# Induced myeloid leukemia cell differentiation protein Mcl-1 homolog (Mcl1), Rattus norvegicus

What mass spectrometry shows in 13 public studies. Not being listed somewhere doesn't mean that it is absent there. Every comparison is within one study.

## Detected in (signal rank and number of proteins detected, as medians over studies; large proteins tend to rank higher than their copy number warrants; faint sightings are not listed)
• kidney [rank 3300 of 7600 (2 studies, 2400 to 4100)]
• atrial cardiomyocytes [rank 2500 of 4400 (1 study)]
• heart [rank 3200 of 6700 (1 study)]
• cardiomyocytes [rank 2800 of 4000 (1 study)]
• heart primordium [rank 3800 of 7200 (1 study)]
• kidney tubules [rank 3600 of 5900 (1 study)]
• bone marrow mesenchymal stromal cells [rank 4100 of 7300 (1 study)]
• primitive heart tube [rank 4300 of 7100 (1 study)]

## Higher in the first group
• left ventricular myocardium of adult male Sprague-Dawley rats | 4 h after 13.5 min ischemia-reperfusion vs early time point, without preconditioning | 1.8× (n=8)
• hippocampus of 8.5-month-old male rats | NHE6 knockout vs wild type | 1.3× (n=7)
• rat alveolar macrophage NR8383 cells | iE-DAP with CDX vs iE-DAP alone | 1.9× (n=4)

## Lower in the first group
• angiotumoroids of primary rat breast tumor cells co-cultured with adipose-derived microvascular fragments in low-attachment culture vs spheroids of primary rat breast tumor cells grown in low-attachment culture | angiotumoroid (tumor cells plus microvascular fragments) vs tumor cell spheroid | 2.3× (n=4)
• membrane-enriched fraction of rat L6 myoblast cell line differentiated into myotubes | 3 days of differentiation vs undifferentiated myoblasts | 1.6× (n=3)
• membrane-enriched fraction of rat L6 myoblast cell line differentiated into myotubes | 7-day myotubes vs undifferentiated myoblasts | 1.9× (n=3)